# dhbF (Dimodular nonribosomal peptide synthase) in Bacillus subtilis [P45745]

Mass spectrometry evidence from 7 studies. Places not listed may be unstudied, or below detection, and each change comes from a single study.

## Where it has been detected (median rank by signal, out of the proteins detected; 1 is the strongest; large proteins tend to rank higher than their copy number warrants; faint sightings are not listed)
- pellicle biofilm | #160 of 2500 (1 study)
- spores | #320 of 1800 (1 study)
- cultured cells | #500 of 1700 (5 studies, 290 to 1200)

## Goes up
- Bacillus subtilis PY79 cells with clean deletion of rsbRA-rsbS and all other stressosome components | 3% ethanol (60 min) vs untreated, in stressosome deletion strain | 1.9× (n=3)
- Bacillus subtilis 168 cells grown in LB | transition phase vs late exponential phase, wild type | 6.3× (n=4)
- pellicle biofilm of Bacillus subtilis NCIB 3610 | 20 h vs 8 h of biofilm growth | 8.3× (n=3)
- pellicle biofilm of Bacillus subtilis NCIB 3610 | 32 h vs 8 h of biofilm growth | 4.8× (n=3)

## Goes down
- Bacillus subtilis cultures grown in LB medium at 37 °C | 15 min at 54 °C vs before heat shock, wild type | 2.7× (n=3)
- Bacillus subtilis cultures grown in LB medium at 37 °C | 30 min at 54 °C vs before heat shock, ymcA deletion | 6.5× (n=3)
- Bacillus subtilis cultures grown in LB medium at 37 °C | 60 min at 54 °C vs before heat shock, ymcA deletion | 19× (n=3)
- Bacillus subtilis cultures grown in LB medium at 37 °C | ymcA deletion vs wild type, 60 min after shift to 54 °C | 7.4× (n=3)